Proteome of parental human MDA-MB-231 triple-negative breast cancer cells (rows 1–289 of 3183)

MDA-MB-231 is a widely used triple-negative breast cancer cell line with a mesenchymal-like, invasive character. These are whole-cell lysates of the parental, drug-sensitive line, grown in standard serum-containing medium. It served as the reference for a derivative line made resistant to anthracyclines by months of stepwise exposure to epirubicin.

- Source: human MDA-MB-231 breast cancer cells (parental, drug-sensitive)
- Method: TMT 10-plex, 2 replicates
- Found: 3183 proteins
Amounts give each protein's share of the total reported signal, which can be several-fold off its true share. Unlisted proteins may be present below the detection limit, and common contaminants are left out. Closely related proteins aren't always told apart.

AHNAK: 1.1%; ACTN4: 0.91%; FLNA: 0.89%; ENO1: 0.84%; MYH9: 0.72%; HSPA8: 0.69%; ACTG1: 0.68%; GAPDH: 0.61%; VCP: 0.49%; TUBA1C: 0.49%; FLNB: 0.48%; KTN1: 0.48%; EEF2: 0.45%; HSP90AB1: 0.44%; NCL: 0.44%.
LDHA: 0.41%; PKM: 0.41%; TLN1: 0.4%; PLEC: 0.39%; STIP1: 0.38%; MAP1B: 0.36%; TUBB: 0.35%; ARPC2: 0.35%; IQGAP1: 0.34%; NASP: 0.33%; PA2G4: 0.32%; YWHAE: 0.31%; RRBP1: 0.3%; HINT1: 0.3%; TPI1: 0.3%.
PGAM1: 0.29%; SNRPD2: 0.29%; VCL: 0.28%; PFN1: 0.28%; MYL6: 0.27%; KIF5B: 0.27%; HSPA5: 0.27%; SPTAN1: 0.26%; ATP5F1A: 0.26%; SF3B2: 0.26%; MAP4: 0.25%; XRCC5: 0.25%; LGALS1: 0.25%; DDB1: 0.25%; SNRPA: 0.25%.
TPR: 0.24%; YWHAZ: 0.24%; LMO7: 0.24%; RPL5: 0.24%; SPTBN1: 0.24%; CLTC: 0.23%; CCT8: 0.23%; CAPZB: 0.23%; CD63: 0.23%; CAPN2: 0.22%; KLC1: 0.22%; VIM: 0.22%; PCNA: 0.22%; SLC25A5: 0.21%; CALM1: 0.21%.
CCT2: 0.21%; KHSRP: 0.21%; PGK1: 0.21%; CKAP4: 0.21%; KRT7: 0.21%; TGM2: 0.2%; LMNA: 0.2%; UBAP2L: 0.2%; ALDOA: 0.2%; MSN: 0.2%; CCT5: 0.2%; CAST: 0.2%; S100A6: 0.19%; CD44: 0.19%; PFKP: 0.19%.
EIF5B: 0.19%; SSB: 0.19%; FLNC: 0.19%; VBP1: 0.19%; SRRM2: 0.19%; YWHAB: 0.19%; MARCKS: 0.18%; EIF3A: 0.18%; ANXA6: 0.18%; PCBP1: 0.18%; MTHFD1: 0.18%; METAP2: 0.18%; RPL9: 0.18%; YWHAG: 0.18%; HSPA9: 0.17%.
SET: 0.17%; EEF1A1: 0.17%; RUVBL2: 0.17%; CALU: 0.17%; HSP90B1: 0.17%; HMGB1: 0.17%; RPL13: 0.17%; RPN1: 0.17%; CAPNS1: 0.17%; TFRC: 0.16%; WDR1: 0.16%; NUDC: 0.16%; PRRC2C: 0.16%; HSP90AA1: 0.16%; GOT2: 0.16%.
HSPA4: 0.16%; PPP1R18: 0.16%; SEPTIN2: 0.16%; ACTN1: 0.16%; AHCY: 0.16%; XRCC6: 0.16%; DDAH2: 0.16%; YWHAH: 0.16%; DST: 0.15%; LRRFIP1: 0.15%; LRPPRC: 0.15%; SHMT2: 0.15%; DNAJA1: 0.15%; ANXA1: 0.15%; TAGLN2: 0.15%.
DYNC1H1: 0.15%; AK2: 0.15%; ANXA2: 0.15%; P4HB: 0.14%; PLS3: 0.14%; HNRNPK: 0.14%; H4C1: 0.14%; TNKS1BP1: 0.14%; BASP1: 0.14%; BTF3: 0.14%; LYAR: 0.14%; ILF3: 0.14%; LRPAP1: 0.13%; HNRNPU: 0.13%; NCBP3: 0.13%.
MACF1: 0.13%; THRAP3: 0.13%; CNN3: 0.13%; PLIN3: 0.13%; PRKDC: 0.13%; UBR4: 0.13%; ACAT1: 0.13%; MVP: 0.13%; MYOF: 0.13%; TXLNA: 0.13%; ATP1A1: 0.13%; DHX15: 0.13%; TUBB4B: 0.12%; ITGB1: 0.12%; PRRC2A: 0.12%.
NIBAN2: 0.12%; PSMB4: 0.12%; RAP1GDS1: 0.12%; PSMA1: 0.12%; RANBP2: 0.12%; RPL28: 0.12%; NAMPT: 0.12%; PPM1G: 0.12%; HTATSF1: 0.12%; SAE1: 0.12%; AHNAK2: 0.12%; PRKCSH: 0.12%; PSME2: 0.11%; UBE2K: 0.11%; ARHGDIA: 0.11%.
LASP1: 0.11%; PSME1: 0.11%; DDX21: 0.11%; COPA: 0.11%; PPIB: 0.11%; ANLN: 0.11%; PPP3CA: 0.11%; MDH2: 0.11%; ALCAM: 0.11%; EIF3H: 0.11%; DHX9: 0.11%; HLA-DRA: 0.11%; GPI: 0.11%; PSMA2: 0.11%; LIMA1: 0.11%.
WASHC2A: 0.11%; MRPL1: 0.11%; EIF4H: 0.11%; IPO5: 0.11%; CD99L2: 0.11%; CORO1C: 0.11%; BCLAF1: 0.11%; BCAP31: 0.11%; SCAF11: 0.11%; PGM1: 0.11%; LTA4H: 0.1%; LDHB: 0.1%; PPA1: 0.1%; CLIC1: 0.1%; DEK: 0.1%.
GTF2I: 0.1%; NAP1L1: 0.1%; ANXA7: 0.1%; FABP5: 0.1%; SCRN1: 0.1%; LMNB1: 0.1%; CCT4: 0.1%; RAD50: 0.1%; CAP1: 0.1%; HLA-A: 0.1%; CHMP5: 0.099%; G6PD: 0.099%; PTPN1: 0.099%; CTNNA1: 0.098%; NCOR2: 0.098%.
CALD1: 0.098%; FARSA: 0.098%; ZRANB2: 0.098%; NUDT5: 0.098%; HUWE1: 0.098%; PSMC2: 0.097%; SEC23IP: 0.097%; RPSA: 0.097%; HSPE1: 0.096%; SRRT: 0.096%; HDGF: 0.096%; EHD1: 0.096%; AP3B1: 0.096%; SPAG9: 0.096%; PPP2R1A: 0.095%.
NUCB1: 0.095%; PABPC1: 0.095%; ALDH16A1: 0.095%; NME2: 0.094%; GDI2: 0.094%; NPEPPS: 0.094%; H2AX: 0.093%; SEPHS1: 0.093%; VAPA: 0.093%; CORO1B: 0.092%; DIAPH1: 0.092%; CAVIN1: 0.092%; SSBP1: 0.091%; TALDO1: 0.091%; CHMP4B: 0.091%.
ACO2: 0.091%; DNMBP: 0.091%; DNMT1: 0.088%; PES1: 0.088%; CCT3: 0.088%; EEA1: 0.088%; PCNP: 0.088%; YWHAQ: 0.087%; STMN1: 0.087%; SNAP29: 0.087%; LAP3: 0.086%; STRAP: 0.085%; LRRC59: 0.085%; CUL4B: 0.085%; ZC3H4: 0.084%.
SF1: 0.084%; EIF4B: 0.084%; RPS19: 0.084%; MAP7D1: 0.084%; SF3A2: 0.084%; NHERF1: 0.083%; RBM3: 0.083%; SKP1: 0.083%; PPIF: 0.083%; GCN1: 0.083%; PDLIM1: 0.083%; TKT: 0.082%; CCT6A: 0.082%; TCEA1: 0.082%; CCNT1: 0.082%.
ERO1A: 0.082%; EEF1D: 0.082%; NAA15: 0.082%; SND1: 0.081%; NUMA1: 0.08%; POLR2G: 0.08%; CAPG: 0.08%; RBM14: 0.08%; SUB1: 0.08%; CHD4: 0.079%; CCAR2: 0.079%; RPS11: 0.079%; MTDH: 0.079%; HSPA1A: 0.079%; PCM1: 0.079%.
VARS1: 0.078%; BZW2: 0.078%; SNRNP200: 0.078%; RSL1D1: 0.077%.

Large actin-binding and scaffold proteins such as AHNAK, alpha-actinin-4, filamins A and B, myosin-9, talin-1 and plectin rank near the top, in keeping with the line's motile, mesenchymal-like phenotype. Glycolytic enzymes are also prominent, including alpha-enolase, GAPDH, lactate dehydrogenase A, pyruvate kinase, triosephosphate isomerase and phosphoglycerate mutase 1. Values are each protein's share of the total measured intensity, not absolute amounts.